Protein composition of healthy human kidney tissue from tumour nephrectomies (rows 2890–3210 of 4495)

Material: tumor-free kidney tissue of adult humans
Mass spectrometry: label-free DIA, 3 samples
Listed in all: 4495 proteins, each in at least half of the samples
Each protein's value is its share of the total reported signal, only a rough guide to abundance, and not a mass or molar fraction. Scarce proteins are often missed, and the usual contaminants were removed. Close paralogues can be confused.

| Rank | Symbol | Description | Share (ppm) | Seen in |
| --- | --- | --- | --- | --- |
| 2890 | NUP160 | Nuclear pore complex protein Nup160 | 27 | 3/3 |
| 2891 | APOA5 | Apolipoprotein A-V | 27 | 3/3 |
| 2892 | SEPTIN6 | Septin-6 | 27 | 3/3 |
| 2893 | IFT25 | Intraflagellar transport protein 25 homolog | 27 | 3/3 |
| 2894 | PDCD4 | Programmed cell death protein 4 | 27 | 3/3 |
| 2895 | PRKCD | Protein kinase C delta type | 27 | 3/3 |
| 2896 | STMN1 | Stathmin | 27 | 3/3 |
| 2897 | PDSS2 | All trans-polyprenyl-diphosphate synthase PDSS2 | 27 | 3/3 |
| 2898 | TIPRL | TIP41-like protein | 27 | 3/3 |
| 2899 | NEK9 | Serine/threonine-protein kinase Nek9 | 27 | 3/3 |
| 2900 | CRKL | Crk-like protein | 27 | 3/3 |
| 2901 | CSK | Tyrosine-protein kinase CSK | 27 | 3/3 |
| 2902 | YLPM1 | YLP motif-containing protein 1 | 27 | 3/3 |
| 2903 | PTPN6 | Tyrosine-protein phosphatase non-receptor type 6 | 27 | 3/3 |
| 2904 | PARD3B | Partitioning defective 3 homolog B | 27 | 3/3 |
| 2905 | CPOX | Oxygen-dependent coproporphyrinogen-III oxidase, mitochondrial | 27 | 3/3 |
| 2906 | CHLSN | Protein cholesin | 27 | 3/3 |
| 2907 | TIMMDC1 | Complex I assembly factor TIMMDC1, mitochondrial | 27 | 3/3 |
| 2908 | HNRNPLL | Heterogeneous nuclear ribonucleoprotein L-like | 27 | 3/3 |
| 2909 | DSG2 | Desmoglein-2 | 27 | 3/3 |
| 2910 | CIAO3 | Cytosolic iron-sulfur assembly component 3 | 27 | 3/3 |
| 2911 | PITPNA | Phosphatidylinositol transfer protein alpha isoform | 27 | 3/3 |
| 2912 | TTC39B | Tetratricopeptide repeat protein 39B | 26 | 3/3 |
| 2913 | ADAM9 | Disintegrin and metalloproteinase domain-containing protein 9 | 26 | 3/3 |
| 2914 | ELP1 | Elongator complex protein 1 | 26 | 3/3 |
| 2915 | NEDD4L | E3 ubiquitin-protein ligase NEDD4-like | 26 | 3/3 |
| 2916 | CHCHD6 | MICOS complex subunit MIC25 | 26 | 3/3 |
| 2917 | STRIP1 | Striatin-interacting protein 1 | 26 | 3/3 |
| 2918 | NDUFB1 | NADH dehydrogenase [ubiquinone] 1 beta subcomplex subunit 1 | 26 | 3/3 |
| 2919 | MAN2B2 | Epididymis-specific alpha-mannosidase | 26 | 3/3 |
| 2920 | TXNL4A | Thioredoxin-like protein 4A | 26 | 3/3 |
| 2921 | MRPL48 | Large ribosomal subunit protein mL48 | 26 | 3/3 |
| 2922 | NUDT19 | Acyl-coenzyme A diphosphatase NUDT19 | 26 | 3/3 |
| 2923 | SLC34A3 | Sodium-dependent phosphate transport protein 2C | 26 | 3/3 |
| 2924 | DHX29 | ATP-dependent RNA helicase DHX29 | 26 | 3/3 |
| 2925 | RASIP1 | Ras-interacting protein 1 | 26 | 3/3 |
| 2926 | RASAL1 | RasGAP-activating-like protein 1 | 26 | 3/3 |
| 2927 | TPRN | Taperin | 26 | 3/3 |
| 2928 | FGD4 | FYVE, RhoGEF and PH domain-containing protein 4 | 26 | 3/3 |
| 2929 | STK4 | Serine/threonine-protein kinase 4 | 26 | 3/3 |
| 2930 | CSTF1 | Cleavage stimulation factor subunit 1 | 26 | 3/3 |
| 2931 | NMRAL1 | NmrA-like family domain-containing protein 1 | 26 | 3/3 |
| 2932 | TRAPPC9 | Trafficking protein particle complex subunit 9 | 26 | 3/3 |
| 2933 | YARS2 | Tyrosine--tRNA ligase, mitochondrial | 26 | 3/3 |
| 2934 | GLTP | Glycolipid transfer protein | 26 | 3/3 |
| 2935 | KIAA2013 | Uncharacterized protein KIAA2013 | 26 | 3/3 |
| 2936 | ACTR10 | Actin-related protein 10 | 26 | 3/3 |
| 2937 | AGPS | Alkyldihydroxyacetonephosphate synthase, peroxisomal | 26 | 3/3 |
| 2938 | IRGQ | Immunity-related GTPase family Q protein | 26 | 3/3 |
| 2939 | MRE11 | Double-strand break repair protein MRE11 | 26 | 3/3 |
| 2940 | VTI1A | Vesicle transport through interaction with t-SNAREs homolog 1A | 26 | 3/3 |
| 2941 | SUPT5H | Transcription elongation factor SPT5 | 26 | 3/3 |
| 2942 | KLC1 | Kinesin light chain 1 | 26 | 3/3 |
| 2943 | TOM1L2 | TOM1-like protein 2 | 26 | 3/3 |
| 2944 | RNF40 | E3 ubiquitin-protein ligase BRE1B | 26 | 3/3 |
| 2945 | STAG2 | Cohesin subunit SA-2 | 26 | 3/3 |
| 2946 | VPS28 | Vacuolar protein sorting-associated protein 28 homolog | 26 | 3/3 |
| 2947 | OGA | Protein O-GlcNAcase | 26 | 3/3 |
| 2948 | MYO1E | Unconventional myosin-Ie | 26 | 3/3 |
| 2949 | CHIT1 | Chitotriosidase-1 | 26 | 3/3 |
| 2950 | CYP27B1 | 25-hydroxyvitamin D-1 alpha hydroxylase, mitochondrial | 26 | 3/3 |
| 2951 | NUP214 | Nuclear pore complex protein Nup214 | 26 | 3/3 |
| 2952 | PIGT | GPI-anchor transamidase component PIGT | 26 | 3/3 |
| 2953 | NOC2L | Nucleolar complex protein 2 homolog | 26 | 3/3 |
| 2954 | ARHGAP12 | Rho GTPase-activating protein 12 | 25 | 3/3 |
| 2955 | ME1 | NADP-dependent malic enzyme | 25 | 3/3 |
| 2956 | PNN | Pinin | 25 | 3/3 |
| 2957 | MCAT | Malonyl-CoA-acyl carrier protein transacylase, mitochondrial | 25 | 3/3 |
| 2958 | CDC42BPB | Serine/threonine-protein kinase MRCK beta | 25 | 3/3 |
| 2959 | PRRC1 | Protein PRRC1 | 25 | 3/3 |
| 2960 | COMMD9 | COMM domain-containing protein 9 | 25 | 3/3 |
| 2961 | RNF170 | E3 ubiquitin-protein ligase RNF170 | 25 | 3/3 |
| 2962 | MBOAT7 | Membrane-bound acylglycerophosphatidylinositol O-acyltransferase MBOAT7 | 25 | 3/3 |
| 2963 | GIT1 | ARF GTPase-activating protein GIT1 | 25 | 3/3 |
| 2964 | SLC17A5 | Sialin | 25 | 3/3 |
| 2965 | BAG1 | BAG family molecular chaperone regulator 1 | 25 | 3/3 |
| 2966 | SEH1L | Nucleoporin SEH1 | 25 | 3/3 |
| 2967 | MECR | Enoyl-[acyl-carrier-protein] reductase, mitochondrial | 25 | 3/3 |
| 2968 | USP8 | Ubiquitin carboxyl-terminal hydrolase 8 | 25 | 3/3 |
| 2969 | CD163 | Scavenger receptor cysteine-rich type 1 protein M130 | 25 | 3/3 |
| 2970 | EXOC1 | Exocyst complex component 1 | 25 | 3/3 |
| 2971 | ELMO2 | Engulfment and cell motility protein 2 | 25 | 3/3 |
| 2972 | MTPAP | Poly(A) RNA polymerase, mitochondrial | 25 | 3/3 |
| 2973 | NADSYN1 | Glutamine-dependent NAD(+) synthetase | 25 | 3/3 |
| 2974 | GLOD5 | Glyoxalase domain-containing protein 5 | 25 | 3/3 |
| 2975 | MICAL1 | [F-actin]-monooxygenase MICAL1 | 25 | 3/3 |
| 2976 | GOPC | Golgi-associated PDZ and coiled-coil motif-containing protein | 25 | 3/3 |
| 2977 | TPD52L1 | Tumor protein D53 | 25 | 3/3 |
| 2978 | HTT | Huntingtin | 25 | 3/3 |
| 2979 | VPS33A | Vacuolar protein sorting-associated protein 33A | 25 | 3/3 |
| 2980 | EXOC2 | Exocyst complex component 2 | 25 | 3/3 |
| 2981 | COMMD5 | COMM domain-containing protein 5 | 25 | 3/3 |
| 2982 | SCCPDH | Saccharopine dehydrogenase-like oxidoreductase | 24 | 3/3 |
| 2983 | RAB32 | Ras-related protein Rab-32 | 24 | 3/3 |
| 2984 | UPP1 | Uridine phosphorylase 1 | 24 | 3/3 |
| 2985 | PNKD | Probable thioesterase PNKD | 24 | 3/3 |
| 2986 | NRBP1 | Nuclear receptor-binding protein | 24 | 3/3 |
| 2987 | IMPACT | Protein IMPACT | 24 | 3/3 |
| 2988 | PTPRA | Receptor-type tyrosine-protein phosphatase alpha | 24 | 3/3 |
| 2989 | CHKB | Choline/ethanolamine kinase | 24 | 3/3 |
| 2990 | ARHGEF2 | Rho guanine nucleotide exchange factor 2 | 24 | 3/3 |
| 2991 | ABCF2 | ATP-binding cassette sub-family F member 2 | 24 | 3/3 |
| 2992 | SPECC1L | Cytospin-A | 24 | 3/3 |
| 2993 | MFAP1 | Microfibrillar-associated protein 1 | 24 | 3/3 |
| 2994 | RALGAPB | Ral GTPase-activating protein subunit beta | 24 | 3/3 |
| 2995 | C11orf52 | Uncharacterized protein C11orf52 | 24 | 3/3 |
| 2996 | DNAJA3 | DnaJ homolog subfamily A member 3, mitochondrial | 24 | 3/3 |
| 2997 | SMPD1 | Sphingomyelin phosphodiesterase | 24 | 3/3 |
| 2998 | TXLNA | Alpha-taxilin | 24 | 3/3 |
| 2999 | PPP1R2 | Protein phosphatase inhibitor 2 | 24 | 3/3 |
| 3000 | ACOT7 | Cytosolic acyl coenzyme A thioester hydrolase | 24 | 3/3 |
| 3001 | LIMD1 | LIM domain-containing protein 1 | 24 | 3/3 |
| 3002 | PLCG1 | 1-phosphatidylinositol 4,5-bisphosphate phosphodiesterase gamma-1 | 24 | 3/3 |
| 3003 | DCAF7 | DDB1- and CUL4-associated factor 7 | 24 | 3/3 |
| 3004 | SLC35B2 | Adenosine 3'-phospho 5'-phosphosulfate transporter 1 | 24 | 3/3 |
| 3005 | MIA3 | Transport and Golgi organization protein 1 homolog | 24 | 3/3 |
| 3006 | POLR2E | DNA-directed RNA polymerases I, II, and III subunit RPABC1 | 24 | 3/3 |
| 3007 | POLR2A | DNA-directed RNA polymerase II subunit RPB1 | 24 | 3/3 |
| 3008 | MRPL1 | Large ribosomal subunit protein uL1m | 24 | 3/3 |
| 3009 | CYP7B1 | Cytochrome P450 7B1 | 24 | 3/3 |
| 3010 | NBAS | NBAS subunit of NRZ tethering complex | 24 | 3/3 |
| 3011 | HPGD | 15-hydroxyprostaglandin dehydrogenase [NAD(+)] | 24 | 3/3 |
| 3012 | TATDN1 | Deoxyribonuclease TATDN1 | 24 | 3/3 |
| 3013 | PBDC1 | Protein PBDC1 | 24 | 3/3 |
| 3014 | AIF1 | Allograft inflammatory factor 1 | 24 | 3/3 |
| 3015 | MRPL55 | Large ribosomal subunit protein mL55 | 24 | 3/3 |
| 3016 | SEC24D | Protein transport protein Sec24D | 24 | 3/3 |
| 3017 | DMXL1 | DmX-like protein 1 | 24 | 3/3 |
| 3018 | PRRC2C | Protein PRRC2C | 24 | 3/3 |
| 3019 | WDR43 | WD repeat-containing protein 43 | 24 | 3/3 |
| 3020 | ROGDI | Protein rogdi homolog | 24 | 3/3 |
| 3021 | ZNF326 | DBIRD complex subunit ZNF326 | 24 | 3/3 |
| 3022 | MX1 | Interferon-induced GTP-binding protein Mx1 | 24 | 3/3 |
| 3023 | ABCC6 | ATP-binding cassette sub-family C member 6 | 24 | 3/3 |
| 3024 | VPS16 | Vacuolar protein sorting-associated protein 16 homolog | 24 | 3/3 |
| 3025 | OTULIN | Ubiquitin thioesterase otulin | 24 | 3/3 |
| 3026 | SMARCC2 | SWI/SNF complex subunit SMARCC2 | 24 | 3/3 |
| 3027 | WDR11 | WD repeat-containing protein 11 | 24 | 3/3 |
| 3028 | EPB41 | Protein 4.1 | 24 | 3/3 |
| 3029 | RABGAP1 | Rab GTPase-activating protein 1 | 24 | 3/3 |
| 3030 | GOLGB1 | Golgin subfamily B member 1 | 24 | 3/3 |
| 3031 | IGSF8 | Immunoglobulin superfamily member 8 | 24 | 3/3 |
| 3032 | RAB22A | Ras-related protein Rab-22A | 24 | 3/3 |
| 3033 | MRPS24 | Small ribosomal subunit protein uS3m | 24 | 3/3 |
| 3034 | RTN1 | Reticulon-1 | 24 | 3/3 |
| 3035 | FNDC3A | Fibronectin type-III domain-containing protein 3A | 24 | 3/3 |
| 3036 | GNE | Bifunctional UDP-N-acetylglucosamine 2-epimerase/N-acetylmannosamine kinase | 24 | 3/3 |
| 3037 | APOL1 | Apolipoprotein L1 | 24 | 2/3 |
| 3038 | USP39 | Ubiquitin carboxyl-terminal hydrolase 39 | 24 | 3/3 |
| 3039 | SCD5 | Stearoyl-CoA desaturase 5 | 23 | 3/3 |
| 3040 | PTBP2 | Polypyrimidine tract-binding protein 2 | 23 | 3/3 |
| 3041 | AKT2 | RAC-beta serine/threonine-protein kinase | 23 | 3/3 |
| 3042 | IFT140 | Intraflagellar transport protein 140 homolog | 23 | 3/3 |
| 3043 | FHIP1B | FHF complex subunit HOOK-interacting protein 1B | 23 | 3/3 |
| 3044 | EDC4 | Enhancer of mRNA-decapping protein 4 | 23 | 3/3 |
| 3045 | MPP7 | MAGUK p55 subfamily member 7 | 23 | 3/3 |
| 3046 | PUS1 | Pseudouridylate synthase 1 homolog | 23 | 3/3 |
| 3047 | PPP6R3 | Serine/threonine-protein phosphatase 6 regulatory subunit 3 | 23 | 3/3 |
| 3048 | SLC13A3 | Na(+)/dicarboxylate cotransporter 3 | 23 | 3/3 |
| 3049 | DIS3L2 | DIS3-like exonuclease 2 | 23 | 3/3 |
| 3050 | DBR1 | Lariat debranching enzyme | 23 | 3/3 |
| 3051 | USP24 | Ubiquitin carboxyl-terminal hydrolase 24 | 23 | 3/3 |
| 3052 | ERBIN | Erbin | 23 | 3/3 |
| 3053 | AKT1 | RAC-alpha serine/threonine-protein kinase | 23 | 3/3 |
| 3054 | DHX30 | ATP-dependent RNA helicase DHX30 | 23 | 3/3 |
| 3055 | MRM3 | rRNA methyltransferase 3, mitochondrial | 23 | 3/3 |
| 3056 | GYG1 | Glycogenin-1 | 23 | 3/3 |
| 3057 | TRAPPC13 | Trafficking protein particle complex subunit 13 | 23 | 3/3 |
| 3058 | MID1 | E3 ubiquitin-protein ligase Midline-1 | 23 | 3/3 |
| 3059 | EIF4G3 | Eukaryotic translation initiation factor 4 gamma 3 | 23 | 3/3 |
| 3060 | ALG9 | Alpha-1,2-mannosyltransferase ALG9 | 23 | 3/3 |
| 3061 | HOMER3 | Homer protein homolog 3 | 23 | 3/3 |
| 3062 | PNPLA8 | Calcium-independent phospholipase A2-gamma | 23 | 3/3 |
| 3063 | CHP1 | Calcineurin B homologous protein 1 | 23 | 3/3 |
| 3064 | AKAP8L | A-kinase anchor protein 8-like | 23 | 3/3 |
| 3065 | EPDR1 | Mammalian ependymin-related protein 1 | 23 | 3/3 |
| 3066 | TUBG1 | Tubulin gamma-1 chain | 23 | 3/3 |
| 3067 | WASHC3 | WASH complex subunit 3 | 23 | 3/3 |
| 3068 | ELP2 | Elongator complex protein 2 | 23 | 3/3 |
| 3069 | THOC1 | THO complex subunit 1 | 23 | 3/3 |
| 3070 | VCPIP1 | Deubiquitinating protein VCPIP1 | 23 | 3/3 |
| 3071 | DDX39A | ATP-dependent RNA helicase DDX39A | 23 | 3/3 |
| 3072 | HTATSF1 | 17S U2 SnRNP complex component HTATSF1 | 23 | 3/3 |
| 3073 | SLC12A4 | Solute carrier family 12 member 4 | 23 | 3/3 |
| 3074 | SERPINA7 | Thyroxine-binding globulin | 23 | 3/3 |
| 3075 | POLR2C | DNA-directed RNA polymerase II subunit RPB3 | 23 | 3/3 |
| 3076 | MRPS14 | Small ribosomal subunit protein uS14m | 23 | 3/3 |
| 3077 | MAGI2 | Membrane-associated guanylate kinase, WW and PDZ domain-containing protein 2 | 23 | 3/3 |
| 3078 | SMARCE1 | SWI/SNF-related matrix-associated actin-dependent regulator of chromatin subfamily E member 1 | 23 | 3/3 |
| 3079 | CLASP2 | CLIP-associating protein 2 | 23 | 3/3 |
| 3080 | SCFD2 | Sec1 family domain-containing protein 2 | 23 | 3/3 |
| 3081 | FCGRT | IgG receptor FcRn large subunit p51 | 23 | 3/3 |
| 3082 | SLC1A5 | Neutral amino acid transporter B(0) | 23 | 3/3 |
| 3083 | RDH13 | Retinol dehydrogenase 13 | 23 | 3/3 |
| 3084 | PUM1 | Pumilio homolog 1 | 23 | 3/3 |
| 3085 | CERS4 | Ceramide synthase 4 | 23 | 3/3 |
| 3086 | PDZD8 | PDZ domain-containing protein 8 | 23 | 3/3 |
| 3087 | ARMCX1 | Armadillo repeat-containing X-linked protein 1 | 23 | 3/3 |
| 3088 | GALNT2 | Polypeptide N-acetylgalactosaminyltransferase 2 | 23 | 3/3 |
| 3089 | PPP1R8 | Nuclear inhibitor of protein phosphatase 1 | 23 | 3/3 |
| 3090 | RAE1 | mRNA export factor RAE1 | 23 | 3/3 |
| 3091 | PELP1 | Proline-, glutamic acid- and leucine-rich protein 1 | 23 | 3/3 |
| 3092 | STRN3 | Striatin-3 | 23 | 3/3 |
| 3093 | UQCC1 | Ubiquinol-cytochrome c reductase complex assembly factor 1 | 23 | 3/3 |
| 3094 | HOOK1 | Protein Hook homolog 1 | 23 | 3/3 |
| 3095 | FERMT3 | Fermitin family homolog 3 | 23 | 3/3 |
| 3096 | PLCD1 | 1-phosphatidylinositol 4,5-bisphosphate phosphodiesterase delta-1 | 23 | 3/3 |
| 3097 | NUP54 | Nucleoporin p54 | 23 | 3/3 |
| 3098 | DPYD | Dihydropyrimidine dehydrogenase [NADP(+)] | 22 | 3/3 |
| 3099 | UBE2R2 | Ubiquitin-conjugating enzyme E2 R2 | 22 | 3/3 |
| 3100 | NISCH | Nischarin | 22 | 3/3 |
| 3101 | POLR1C | DNA-directed RNA polymerases I and III subunit RPAC1 | 22 | 3/3 |
| 3102 | UNG | Uracil-DNA glycosylase | 22 | 3/3 |
| 3103 | BABAM1 | BRISC and BRCA1-A complex member 1 | 22 | 3/3 |
| 3104 | NFYC | Nuclear transcription factor Y subunit gamma | 22 | 3/3 |
| 3105 | CASP6 | Caspase-6 | 22 | 3/3 |
| 3106 | RNASE1 | Ribonuclease pancreatic | 22 | 3/3 |
| 3107 | KPNA3 | Importin subunit alpha-4 | 22 | 3/3 |
| 3108 | TRMU | Mitochondrial tRNA-specific 2-thiouridylase 1 | 22 | 3/3 |
| 3109 | NTPCR | Cancer-related nucleoside-triphosphatase | 22 | 3/3 |
| 3110 | BACC1 | BPTF-associated chromatin complex component 1 | 22 | 3/3 |
| 3111 | NSUN2 | RNA cytosine C(5)-methyltransferase NSUN2 | 22 | 3/3 |
| 3112 | ARHGEF17 | Rho guanine nucleotide exchange factor 17 | 22 | 3/3 |
| 3113 | RBPMS | RNA-binding protein with multiple splicing | 22 | 3/3 |
| 3114 | ZFP36L2 | mRNA decay activator protein ZFP36L2 | 22 | 3/3 |
| 3115 | EML3 | Echinoderm microtubule-associated protein-like 3 | 22 | 3/3 |
| 3116 | THOP1 | Thimet oligopeptidase | 22 | 3/3 |
| 3117 | LAMA1 | Laminin subunit alpha-1 | 22 | 3/3 |
| 3118 | CRB2 | Protein crumbs homolog 2 | 22 | 3/3 |
| 3119 | PPP4R1 | Serine/threonine-protein phosphatase 4 regulatory subunit 1 | 22 | 3/3 |
| 3120 | EFR3A | Protein EFR3 homolog A | 22 | 3/3 |
| 3121 | MINDY1 | Ubiquitin carboxyl-terminal hydrolase MINDY-1 | 22 | 3/3 |
| 3122 | THOC6 | THO complex subunit 6 | 22 | 3/3 |
| 3123 | USP47 | Ubiquitin carboxyl-terminal hydrolase 47 | 22 | 3/3 |
| 3124 | ARFGAP1 | ADP-ribosylation factor GTPase-activating protein 1 | 22 | 3/3 |
| 3125 | LUC7L3 | Luc7-like protein 3 | 22 | 3/3 |
| 3126 | KIF2A | Kinesin-like protein KIF2A | 22 | 3/3 |
| 3127 | GET1 | Guided entry of tail-anchored proteins factor 1 | 22 | 3/3 |
| 3128 | TAX1BP3 | Tax1-binding protein 3 | 22 | 2/3 |
| 3129 | YBX1 | Y-box-binding protein 1 | 22 | 3/3 |
| 3130 | SGCD | Delta-sarcoglycan | 22 | 3/3 |
| 3131 | DNAJC2 | DnaJ homolog subfamily C member 2 | 22 | 3/3 |
| 3132 | NAA10 | N-alpha-acetyltransferase 10 | 22 | 3/3 |
| 3133 | ATPAF1 | ATP synthase mitochondrial F1 complex assembly factor 1 | 22 | 3/3 |
| 3134 | VKORC1L1 | Vitamin K epoxide reductase complex subunit 1-like protein 1 | 22 | 3/3 |
| 3135 | PNKP | Bifunctional polynucleotide phosphatase/kinase | 22 | 3/3 |
| 3136 | TRADD | Tumor necrosis factor receptor type 1-associated DEATH domain protein | 22 | 3/3 |
| 3137 | PTPN12 | Tyrosine-protein phosphatase non-receptor type 12 | 22 | 3/3 |
| 3138 | SLMAP | Sarcolemmal membrane-associated protein | 22 | 3/3 |
| 3139 | DDX23 | Probable ATP-dependent RNA helicase DDX23 | 22 | 3/3 |
| 3140 | ADO | 2-aminoethanethiol dioxygenase | 22 | 3/3 |
| 3141 | ZNF512 | Zinc finger protein 512 | 22 | 3/3 |
| 3142 | PEBP4 | Phosphatidylethanolamine-binding protein 4 | 22 | 3/3 |
| 3143 | WDR7 | WD repeat-containing protein 7 | 22 | 3/3 |
| 3144 | GLB1L | Beta-galactosidase-1-like protein | 22 | 3/3 |
| 3145 | PVALB | Parvalbumin alpha | 22 | 3/3 |
| 3146 | ALKBH7 | Alpha-ketoglutarate-dependent dioxygenase alkB homolog 7, mitochondrial | 22 | 3/3 |
| 3147 | SNX29 | Sorting nexin-29 | 21 | 3/3 |
| 3148 | GUCY1B1 | Guanylate cyclase soluble subunit beta-1 | 21 | 3/3 |
| 3149 | DDX27 | Probable ATP-dependent RNA helicase DDX27 | 21 | 3/3 |
| 3150 | KIF21A | Kinesin-like protein KIF21A | 21 | 3/3 |
| 3151 | BORCS6 | BLOC-1-related complex subunit 6 | 21 | 3/3 |
| 3152 | OSBPL11 | Oxysterol-binding protein-related protein 11 | 21 | 3/3 |
| 3153 | NUP133 | Nuclear pore complex protein Nup133 | 21 | 3/3 |
| 3154 | PSMD10 | 26S proteasome non-ATPase regulatory subunit 10 | 21 | 3/3 |
| 3155 | MINPP1 | Multiple inositol polyphosphate phosphatase 1 | 21 | 3/3 |
| 3156 | LIG3 | DNA ligase 3 | 21 | 3/3 |
| 3157 | TUBGCP3 | Gamma-tubulin complex component 3 | 21 | 3/3 |
| 3158 | GGPS1 | Geranylgeranyl pyrophosphate synthase | 21 | 3/3 |
| 3159 | FAM120B | Constitutive coactivator of peroxisome proliferator-activated receptor gamma | 21 | 3/3 |
| 3160 | DLGAP4 | Disks large-associated protein 4 | 21 | 3/3 |
| 3161 | PTPRD | Receptor-type tyrosine-protein phosphatase delta | 21 | 3/3 |
| 3162 | TFB1M | Dimethyladenosine transferase 1, mitochondrial | 21 | 3/3 |
| 3163 | TIMM50 | Mitochondrial import inner membrane translocase subunit TIM50 | 21 | 3/3 |
| 3164 | SELENOO | Protein adenylyltransferase SelO, mitochondrial | 21 | 3/3 |
| 3165 | CASP1 | Caspase-1 | 21 | 3/3 |
| 3166 | SYNRG | Synergin gamma | 21 | 3/3 |
| 3167 | TACSTD2 | Tumor-associated calcium signal transducer 2 | 21 | 3/3 |
| 3168 | CUL4A | Cullin-4A | 21 | 3/3 |
| 3169 | CTBP2 | C-terminal-binding protein 2 | 21 | 3/3 |
| 3170 | SPTLC1 | Serine palmitoyltransferase 1 | 21 | 3/3 |
| 3171 | BAG2 | BAG family molecular chaperone regulator 2 | 21 | 3/3 |
| 3172 | USE1 | Vesicle transport protein USE1 | 21 | 3/3 |
| 3173 | CDC73 | Parafibromin | 21 | 3/3 |
| 3174 | MGST3 | Glutathione S-transferase 3, mitochondrial | 21 | 3/3 |
| 3175 | PLBD1 | Phospholipase B-like 1 | 21 | 3/3 |
| 3176 | RIPOR1 | Rho family-interacting cell polarization regulator 1 | 21 | 3/3 |
| 3177 | SMAD4 | Mothers against decapentaplegic homolog 4 | 21 | 3/3 |
| 3178 | GSDME | Gasdermin-E | 21 | 3/3 |
| 3179 | IGFBP5 | Insulin-like growth factor-binding protein 5 | 21 | 3/3 |
| 3180 | EXOC3L2 | Exocyst complex component 3-like protein 2 | 21 | 3/3 |
| 3181 | ATPAF2 | ATP synthase mitochondrial F1 complex assembly factor 2 | 21 | 3/3 |
| 3182 | KANK3 | KN motif and ankyrin repeat domain-containing protein 3 | 21 | 3/3 |
| 3183 | RRP12 | RRP12-like protein | 21 | 3/3 |
| 3184 | ANKS1A | Ankyrin repeat and SAM domain-containing protein 1A | 21 | 3/3 |
| 3185 | EPM2AIP1 | EPM2A-interacting protein 1 | 21 | 3/3 |
| 3186 | ODR4 | Protein odr-4 homolog | 21 | 3/3 |
| 3187 | PHLDB2 | Pleckstrin homology-like domain family B member 2 | 21 | 3/3 |
| 3188 | FCSK | L-fucose kinase | 21 | 3/3 |
| 3189 | SNX8 | Sorting nexin-8 | 21 | 3/3 |
| 3190 | POFUT1 | GDP-fucose protein O-fucosyltransferase 1 | 21 | 3/3 |
| 3191 | ADPGK | ADP-dependent glucokinase | 21 | 3/3 |
| 3192 | AGO3 | Protein argonaute-3 | 21 | 3/3 |
| 3193 | OGT | UDP-N-acetylglucosamine--peptide N-acetylglucosaminyltransferase 110 kDa subunit | 21 | 3/3 |
| 3194 | F11 | Coagulation factor XI | 21 | 3/3 |
| 3195 | ABCC2 | ATP-binding cassette sub-family C member 2 | 21 | 3/3 |
| 3196 | OGFR | Opioid growth factor receptor | 21 | 3/3 |
| 3197 | PPP6R2 | Serine/threonine-protein phosphatase 6 regulatory subunit 2 | 21 | 3/3 |
| 3198 | DDX54 | ATP-dependent RNA helicase DDX54 | 21 | 3/3 |
| 3199 | MB | Myoglobin | 21 | 3/3 |
| 3200 | CA5B | Carbonic anhydrase 5B, mitochondrial | 21 | 3/3 |
| 3201 | SNAP29 | Synaptosomal-associated protein 29 | 21 | 3/3 |
| 3202 | LONP2 | Lon protease homolog 2, peroxisomal | 20 | 3/3 |
| 3203 | FMNL3 | Formin-like protein 3 | 20 | 3/3 |
| 3204 | ATXN2 | Ataxin-2 | 20 | 3/3 |
| 3205 | CHERP | Calcium homeostasis endoplasmic reticulum protein | 20 | 3/3 |
| 3206 | SGTA | Small glutamine-rich tetratricopeptide repeat-containing protein alpha | 20 | 3/3 |
| 3207 | ARHGAP4 | Rho GTPase-activating protein 4 | 20 | 3/3 |
| 3208 | PDE3A | cGMP-inhibited 3',5'-cyclic phosphodiesterase 3A | 20 | 2/3 |
| 3209 | CDS2 | Phosphatidate cytidylyltransferase 2 | 20 | 3/3 |
| 3210 | MRPL49 | Large ribosomal subunit protein mL49 | 20 | 3/3 |